Title: LOC107932487 (Ferredoxin) in Gossypium hirsutum

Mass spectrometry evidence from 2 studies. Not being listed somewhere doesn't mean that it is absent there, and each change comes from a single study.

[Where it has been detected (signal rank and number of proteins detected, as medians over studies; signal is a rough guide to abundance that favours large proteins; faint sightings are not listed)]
  pollen, binucleate microspore stage  no. 310 of 4500 (1 study)
  mature pollen  no. 1100 of 4400 (1 study)
  pollen  no. 500 of 810 (1 study)
  pollen, uninucleate microspore stage  no. 1300 of 4400 (1 study)
  pollen, tetrad stage  no. 2000 of 4400 (1 study)
  leaf  no. 1700 of 3000 (1 study)